**Citrus sinensis P49043 – Vacuolar-processing enzyme**

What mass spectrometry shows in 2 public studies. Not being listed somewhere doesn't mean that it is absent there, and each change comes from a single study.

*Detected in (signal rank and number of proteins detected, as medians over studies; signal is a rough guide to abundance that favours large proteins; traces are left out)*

  phloem exudate (Citrus sinensis with Poncirus trifoliata)  #73 of 340 (1 study)
  leaf  #410 of 1300 (1 study)

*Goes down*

  leaves of Carrizo citrange plants; heat stress vs untreated control: 7.7-fold (n=3)
  leaves of Carrizo citrange plants; water stress plus heat stress vs untreated control: 7.4-fold (n=3)
  leaves of Carrizo citrange plants; water stress, high irradiance and heat stress combined vs untreated control: 5.3-fold (n=3)